Title: Nucleoporin 88 (NUP88), Bos taurus [Q3SZ56]

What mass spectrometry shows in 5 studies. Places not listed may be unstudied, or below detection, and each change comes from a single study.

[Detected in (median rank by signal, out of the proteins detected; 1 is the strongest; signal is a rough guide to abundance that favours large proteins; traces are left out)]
* granulosa cells [rank 1100 of 4100 (1 study)]
* myoblasts [rank 2200 of 4800 (1 study)]
* kidney [rank 3100 of 5200 (1 study)]
* arcuate nucleus [rank 2900 of 4300 (1 study)]

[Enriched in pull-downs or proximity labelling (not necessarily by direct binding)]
* anti-alpha4s pull-down vs OX8 control antibody pull-down, in immunoprecipitates from bovine testis: 3.5× (n=4)